Title: NUDC, Nuclear migration protein nudC in Felis catus

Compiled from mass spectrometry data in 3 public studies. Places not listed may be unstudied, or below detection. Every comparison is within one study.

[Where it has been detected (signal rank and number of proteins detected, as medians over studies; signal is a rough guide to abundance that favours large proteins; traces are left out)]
- oocytes  #460 of 3200 (1 study)
- renal cortex  #700 of 2600 (1 study)
- brain  #600 of 1300 (1 study)
- renal medulla  #1500 of 2400 (1 study)